**PWWP3B (PWWP domain-containing DNA repair factor 3B) in Homo sapiens**

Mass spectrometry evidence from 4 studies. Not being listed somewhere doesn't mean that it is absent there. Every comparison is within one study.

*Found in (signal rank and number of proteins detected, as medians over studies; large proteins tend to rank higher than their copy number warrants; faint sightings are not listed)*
- hCMEC/D3 cells  no. 1700 of 3200 (1 study)
- cardiac organoids  no. 3000 of 6600 (1 study)

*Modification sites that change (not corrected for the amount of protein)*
- S109 phosphorylation (Q5H9M0): human BT-474 cells; 10% serum (10 min) vs untreated: 8.7x lower (n=4)
- S128 phosphorylation (Q5H9M0): human NCI-H358 lung cancer cells; MRTX1257 (72 h) vs DMSO: 2x higher (n=4)